# GPP1 ((DL)-glycerol-3-phosphatase 1, mitochondrial) in Arabidopsis thaliana

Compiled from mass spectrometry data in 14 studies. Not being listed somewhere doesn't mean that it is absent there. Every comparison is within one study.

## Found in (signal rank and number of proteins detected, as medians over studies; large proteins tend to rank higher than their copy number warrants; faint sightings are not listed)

* whole plant [#2500 of 7700 (2 studies, 2300 to 2700)]
* root [#2700 of 7100 (4 studies, 1600 to 3200)]
* seedling [#2500 of 5800 (7 studies, 1200 to 4200)]
* leaf [#2700 of 4300 (1 study)]

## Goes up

* Arabidopsis thaliana plants; nitrogen starvation vs control with nitrogen, in atg5 knockout: 3.1x (n=4)
* Arabidopsis thaliana plants; nitrogen starvation vs control with nitrogen, in atg7 knockout: 2.9x (n=4)
* Arabidopsis thaliana plants; nitrogen starvation vs control with nitrogen, in atg8 nine-gene mutant: 2.3x (n=4)